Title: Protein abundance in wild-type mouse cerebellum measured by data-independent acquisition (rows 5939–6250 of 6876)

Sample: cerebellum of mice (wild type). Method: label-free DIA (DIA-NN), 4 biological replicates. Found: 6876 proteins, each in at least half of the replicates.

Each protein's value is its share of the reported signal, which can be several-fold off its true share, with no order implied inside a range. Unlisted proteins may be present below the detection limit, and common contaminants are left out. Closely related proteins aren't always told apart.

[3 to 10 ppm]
symbol	name
Abca1	Phospholipid-transporting ATPase ABCA1
Abcb6	ATP-binding cassette sub-family B member 6
Acvr1b	Activin receptor type-1B
Adat3	Probable inactive tRNA-specific adenosine deaminase-like protein 3
Adgrb2	Adhesion G protein-coupled receptor B2
Afap1	Actin filament-associated protein 1
Ajap1	Adherens junction-associated protein 1
Aldh1b1	Aldehyde dehydrogenase X, mitochondrial
Alg1	Chitobiosyldiphosphodolichol beta-mannosyltransferase
Alg14	UDP-N-acetylglucosamine transferase subunit ALG14
Amer3	APC membrane recruitment protein 3
Ankhd1	Ankyrin repeat and KH domain-containing 1
Ankrd34b	Ankyrin repeat domain-containing protein 34B
Arhgap10	Rho GTPase-activating protein 10
Arhgap20	Rho GTPase-activating protein 20
Arhgef17	Rho guanine nucleotide exchange factor 17
Arhgef4	Rho guanine nucleotide exchange factor 4
Arhgef6	Rho guanine nucleotide exchange factor 6
Arl14ep	ARL14 effector protein
Asphd1	Aspartate beta-hydroxylase domain-containing protein 1
Atxn3	Ataxin-3
Bbox1	Gamma-butyrobetaine dioxygenase
Bcl9l	B-cell CLL/lymphoma 9-like protein
Brd7	Bromodomain-containing protein 7
Brpf1	Peregrin
Btaf1	B-TFIID TATA-box-binding protein-associated factor 1
Btd	Biotinidase
Cacna1c	Voltage-dependent L-type calcium channel subunit alpha-1C
Casc3	Protein CASC3
Caskin2	Caskin-2
Cbr2	Carbonyl reductase [NADPH] 2
Cbx4	E3 SUMO-protein ligase CBX4
Ccdc134	Coiled-coil domain-containing protein 134
Ccdc174	Coiled-coil domain-containing protein 174
Cdh5	Cadherin-5
Celsr2	Cadherin EGF LAG seven-pass G-type receptor 2
Cep120	Centrosomal protein of 120 kDa
Chac2	Putative glutathione-specific gamma-glutamylcyclotransferase 2
Chd7	Chromodomain-helicase-DNA-binding protein 7
Chst2	Carbohydrate sulfotransferase 2
Ciz1	CDKN1A-interacting zinc finger protein 1
Clk3	Dual specificity protein kinase CLK3
Clock	Circadian locomoter output cycles protein kaput
Cmbl	Carboxymethylenebutenolidase homolog
Cnksr3	Connector enhancer of kinase suppressor of ras 3
Cnnm4	Metal transporter CNNM4
Col6a1	Collagen alpha-1(VI) chain
Commd8	COMM domain-containing protein 8
Cpne4	Copine-4
Cwc25	Pre-mRNA-splicing factor CWC25 homolog
Cyhr1	Cysteine and histidine-rich protein 1
Dab2	Disabled homolog 2
Dchs1	Protocadherin-16
Ddx20	Probable ATP-dependent RNA helicase DDX20
Decr2	Peroxisomal 2,4-dienoyl-CoA reductase [(3E)-enoyl-CoA-producing]
Dennd1a	DENN domain-containing protein 1A
Dennd5b	DENN domain-containing protein 5B
Dgat1	Diacylglycerol O-acyltransferase 1
Dgkb	Diacylglycerol kinase beta
Dhrs3	Short-chain dehydrogenase/reductase 3
Dnaaf10	Dynein axonemal assembly factor 10
Dnajc24	DnaJ homolog subfamily C member 24
Dnph1	5-hydroxymethyl-dUMP N-hydrolase
Dohh	Deoxyhypusine hydroxylase
Dsp	Desmoplakin
Dut	Deoxyuridine 5'-triphosphate nucleotidohydrolase
Ehhadh	Peroxisomal bifunctional enzyme
Ehmt1	Histone-lysine N-methyltransferase EHMT1
Eif4ebp2	Eukaryotic translation initiation factor 4E-binding protein 2
Eml6	Echinoderm microtubule-associated protein-like 6
Emsy	BRCA2-interacting transcriptional repressor EMSY
Enpep	Glutamyl aminopeptidase
Enpp4	Bis(5'-adenosyl)-triphosphatase enpp4
Ep300	Histone acetyltransferase p300
Epb41l5	Band 4.1-like protein 5
Exoc6	Exocyst complex component 6
Fadd	FAS-associated death domain protein
Fam185a	Protein FAM185A
Fam32a	Protein FAM32A
Fam76a	Protein FAM76A
Fastkd2	FAST kinase domain-containing protein 2, mitochondrial
Fchsd2	F-BAR and double SH3 domains protein 2
Fgd1	FYVE, RhoGEF and PH domain-containing protein 1
Fhl3	Four and a half LIM domains protein 3
Fig4	Polyphosphoinositide phosphatase
Foxred1	FAD-dependent oxidoreductase domain-containing protein 1
Frs3	Fibroblast growth factor receptor substrate 3
Fut11	GDP-fucose protein O-fucosyltransferase 4
Fv1	Friend virus susceptibility protein 1
Gal3st3	Galactose-3-O-sulfotransferase 3
Galnt16	Polypeptide N-acetylgalactosaminyltransferase 16
Gatc	Glutamyl-tRNA(Gln) amidotransferase subunit C, mitochondrial
Gigyf1	GRB10-interacting GYF protein 1
Gjb1	Gap junction beta-1 protein
Glyctk	Glycerate kinase
Gnl2	Nucleolar GTP-binding protein 2
Gnl3	Guanine nucleotide-binding protein-like 3
Gramd1a	Protein Aster-A
Gtpbp2	GTP-binding protein 2
Hace1	E3 ubiquitin-protein ligase HACE1
Heph	Hephaestin
Hk2	Hexokinase-2
Hscb	Iron-sulfur cluster co-chaperone protein HscB
Ifngr1	Interferon gamma receptor 1
Igdcc4	Immunoglobulin superfamily DCC subclass member 4
Il18	Interleukin-18
Irs1	Insulin receptor substrate 1
Itga2	Integrin alpha-2
Itgb1bp1	Integrin beta-1-binding protein 1
Jmjd1c	Probable JmjC domain-containing histone demethylation protein 2C
Kank1	KN motif and ankyrin repeat domains 1
Kat5	Histone acetyltransferase KAT5
Kbtbd3	Kelch repeat and BTB domain-containing protein 3
Kcna6	Potassium voltage-gated channel subfamily A member 6
Kdm2a	Lysine-specific demethylase 2A
Kdm5b	Lysine-specific demethylase 5B
Kif13a	Kinesin-like protein KIF13A
Klhl3	Kelch-like protein 3
Ldb1	LIM domain-binding protein 1
Ldlr	Low-density lipoprotein receptor
Lhfpl2	LHFPL tetraspan subfamily member 2 protein
Lrch3	DISP complex protein LRCH3
Lrrc49	Leucine-rich repeat-containing protein 49
Lrrtm4	Leucine-rich repeat transmembrane neuronal protein 4
Map3k13	Mitogen-activated protein kinase kinase kinase 13
Map3k7	Mitogen-activated protein kinase kinase kinase 7
Map9	Microtubule-associated protein 9
Mapkapk2	MAP kinase-activated protein kinase 2
Mcmbp	Mini-chromosome maintenance complex-binding protein
Med14	Mediator of RNA polymerase II transcription subunit 14
Med30	Mediator of RNA polymerase II transcription subunit 30
Med4	Mediator of RNA polymerase II transcription subunit 4
Mettl13	eEF1A lysine and N-terminal methyltransferase
Mettl14	N(6)-adenosine-methyltransferase non-catalytic subunit METTL14
Mettl9	Protein-L-histidine N-pros-methyltransferase
Mkln1	Muskelin
Mmtag2	Multiple myeloma tumor-associated protein 2 homolog
Mocs1	Molybdenum cofactor biosynthesis protein 1
Mphosph6	M-phase phosphoprotein 6
Mplkip	M-phase-specific PLK1-interacting protein
Mrc1	Macrophage mannose receptor 1
Mrm3	rRNA methyltransferase 3, mitochondrial
Mrpl33	Large ribosomal subunit protein bL33m
Msh3	DNA mismatch repair protein Msh3
Msl3	MSL complex subunit 3
Mt1	Metallothionein-1
Mtmr12	Myotubularin-related protein 12
Mto1	5-taurinomethyluridine-[tRNA] synthase subunit MTO1, mitochondrial
Mtus1	Microtubule-associated tumor suppressor 1 homolog
Mug1	Murinoglobulin-1
Mul1	Mitochondrial ubiquitin ligase activator of NFKB 1
Myo16	Unconventional myosin-XVI
Mypop	Myb-related transcription factor, partner of profilin
Myt1	Myelin transcription factor 1
Naglu	Alpha-N-acetylglucosaminidase
Nars2	Asparaginyl-tRNA synthetase
Nat2	Arylamine N-acetyltransferase 2
Nde1	Nuclear distribution protein nudE homolog 1
Ndufaf6	NADH dehydrogenase (ubiquinone) complex I, assembly factor 6
Ndufaf7	Protein arginine methyltransferase NDUFAF7, mitochondrial
Nek3	Serine/threonine-protein kinase Nek3
Niban1	Protein Niban 1
Nkap	NF-kappa-B-activating protein
Nle1	Notchless protein homolog 1
Nop10	H/ACA ribonucleoprotein complex subunit 3
Nopchap1	NOP protein chaperone 1
Nprl3	GATOR1 complex protein NPRL3
Nrn1	Neuritin
Nsd1	Histone-lysine N-methyltransferase, H3 lysine-36 specific
Odf2	Outer dense fiber protein 2
Orc2	Origin recognition complex subunit 2
Orc3	Origin recognition complex subunit 3
Orc5	Origin recognition complex subunit 5
Osbpl10	Oxysterol-binding protein-related protein 10
Palmd	Palmdelphin
Pard6g	Partitioning defective 6 homolog gamma
Parg	Poly(ADP-ribose) glycohydrolase
Parn	Poly(A)-specific ribonuclease PARN
Paxip1	PAX-interacting protein 1
Pcdh17	Protocadherin 17
Pde9a	High affinity cGMP-specific 3',5'-cyclic phosphodiesterase 9A
Pdp2	[Pyruvate dehydrogenase [acetyl-transferring]]-phosphatase 2, mitochondrial
Peak1	Inactive tyrosine-protein kinase PEAK1
Peg3	Paternally-expressed gene 3 protein
Penk	Proenkephalin-A
Pex1	Peroxisomal ATPase PEX1
Pex16	Peroxisomal membrane protein PEX16
Pfkfb4	6-phosphofructo-2-kinase/fructose-2,6-bisphosphatase 4
Pgap4	GPI-N-acetylgalactosamine transferase PGAP4
Pgm5	Phosphoglucomutase-like protein 5
Phf1	PHD finger protein 1
Phf14	PHD finger protein 14
Phf6	PHD finger protein 6
Phf8	Histone lysine demethylase PHF8
Phkg2	Phosphorylase b kinase gamma catalytic chain, liver/testis isoform
Phrf1	PHD and RING finger domain-containing protein 1
Phykpl	5-phosphohydroxy-L-lysine phospho-lyase
Pigo	GPI ethanolamine phosphate transferase 3, catalytic subunit
Pik3c2a	Phosphatidylinositol 4-phosphate 3-kinase C2 domain-containing subunit alpha
Pik3ip1	Phosphoinositide-3-kinase-interacting protein 1
Pkia	cAMP-dependent protein kinase inhibitor alpha
Plcxd2	PI-PLC X domain-containing protein 2
Plpp1	Phospholipid phosphatase 1
Pofut2	GDP-fucose protein O-fucosyltransferase 2
Pold2	DNA polymerase delta subunit 2
Polr3c	DNA-directed RNA polymerase III subunit RPC3
Pop4	Ribonuclease P protein subunit p29
Ppfibp1	Liprin-beta-1
Ppp1r18	Phostensin
Ppp1r37	Protein phosphatase 1 regulatory subunit 37
Prdm2	PR domain-containing 2, with ZNF domain
Prkdc	DNA-dependent protein kinase catalytic subunit
Prmt7	Protein arginine N-methyltransferase 7
Ptprn	Receptor-type tyrosine-protein phosphatase-like N
Q80WR5	UPF0688 protein C1orf174 homolog
Q9CYS6	Uncharacterized protein C2orf72 homolog
Rab40c	Ras-related protein Rab-40C
Rassf8	Ras association domain-containing protein 8
Rcl1	RNA 3'-terminal phosphate cyclase-like protein
Rfc2	Replication factor C subunit 2
Rfc4	Replication factor C subunit 4
Rfc5	Replication factor C subunit 5
Rft1	Man(5)GlcNAc(2)-PP-dolichol translocation protein RFT1
Rftn1	Raftlin
Ring1	E3 ubiquitin-protein ligase RING1
Rit1	GTP-binding protein Rit1
Rnaseh2b	Ribonuclease H2 subunit B
Rnd2	Rho-related GTP-binding protein RhoN
Rnf181	E3 ubiquitin-protein ligase RNF181
Rpl7l1	Large ribosomal subunit protein uL30-like 1
Rtn2	Reticulon-2
Samd1	Sterile alpha motif domain-containing protein 1
Scpep1	Retinoid-inducible serine carboxypeptidase
Setd2	Histone-lysine N-methyltransferase SETD2
Sez6	Seizure protein 6
Sharpin	Sharpin
Ski	Ski oncogene
Slc6a13	Sodium- and chloride-dependent GABA transporter 2
Slx9	Ribosome biogenesis protein SLX9 homolog
Smad2	Mothers against decapentaplegic homolog 2
Smim12	Small integral membrane protein 12
Smpdl3a	Cyclic GMP-AMP phosphodiesterase SMPDL3A
Smpx	Small muscular protein
Snx19	Sorting nexin-19
Sp2	Transcription factor Sp2
Spry2	Protein sprouty homolog 2
Srbd1	S1 RNA-binding domain-containing protein 1
Srcap	Snf2-related CREBBP activator protein
Srek1ip1	Protein SREK1IP1
Stac	SH3 and cysteine-rich domain-containing protein
Stk3	Serine/threonine-protein kinase 3
Stom	Stomatin
Sts	Steryl-sulfatase
Supt7l	STAGA complex 65 subunit gamma
Synm	Synemin
Syt13	Synaptotagmin-13
Syt9	Synaptotagmin-9
Taf1	Transcription initiation factor TFIID subunit 1
Taf5	Transcription initiation factor TFIID subunit 5
Taf6	Transcription initiation factor TFIID subunit 6
Tanc2	Protein TANC2
Tatdn3	Putative deoxyribonuclease TATDN3
Tbc1d16	TBC1 domain family, member 16
Tbc1d7	TBC1 domain family member 7
Tbc1d8b	TBC1 domain family member 8B
Tbc1d9/Tbc1d9b	TBC1 domain family member 9
Tent4b	Terminal nucleotidyltransferase 4B
Tfeb	Transcription factor EB
Thada	tRNA (32-2'-O)-methyltransferase regulator THADA
Thap12	52 kDa repressor of the inhibitor of the protein kinase
Tmem132e	Transmembrane protein 132E
Tmem151a	Transmembrane protein 151A
Tmem151b	Transmembrane protein 151B
Tmem186	Transmembrane protein 186
TMEM229B	Transmembrane protein 229B
Tmem240	Transmembrane protein 240
Tmem47	Transmembrane protein 47
Tmem63a	Mechanosensitive cation channel TMEM63A
Tpcn1	Two pore calcium channel protein 1
Tpgs1	Tubulin polyglutamylase complex subunit 1
Trafd1	TRAF-type zinc finger domain-containing protein 1
Tram1	Translocating chain-associated membrane protein 1
Trim35	E3 ubiquitin-protein ligase TRIM35
Trpc4ap	Short transient receptor potential channel 4-associated protein
Tsr1	Pre-rRNA-processing protein TSR1 homolog
Ttbk2	Tau-tubulin kinase 2
Ttc27	Tetratricopeptide repeat protein 27
Ttc28	Tetratricopeptide repeat protein 28
Ttpa	Alpha-tocopherol transfer protein
Tyro3	Tyrosine-protein kinase receptor TYRO3
Ube2f	NEDD8-conjugating enzyme UBE2F
Uck2	Uridine-cytidine kinase 2
Ugcg	Ceramide glucosyltransferase
Uggt2	UDP-glucose glycoprotein glucosyltransferase 2
Uhrf2	E3 ubiquitin-protein ligase UHRF2
Urm1	Ubiquitin-related modifier 1
Usp30	Ubiquitin carboxyl-terminal hydrolase 30
Vangl2	Vang-like protein 2
Vcpkmt	Protein N-lysine methyltransferase METTL21D
Wdr24	GATOR2 complex protein WDR24
Wdr4	tRNA (guanine-N(7)-)-methyltransferase non-catalytic subunit WDR4
Wdr81	WD repeat-containing protein 81
Xkr6	XK-related protein 6
Yrdc	Threonylcarbamoyl-AMP synthase
Zbtb11	Zinc finger and BTB domain-containing protein 11
Zdhhc13	Palmitoyltransferase ZDHHC13
Zfyve9	Zinc finger FYVE domain-containing protein
Zmym4	Zinc finger MYM-type protein 4
Znf143/Znf76	Zinc finger protein 143
Znf609	Zinc finger protein 609
Znf787	Zinc finger protein 787
Zrsr2-ps1	U2 small nuclear ribonucleoprotein auxiliary factor 35 kDa subunit-related protein 2-like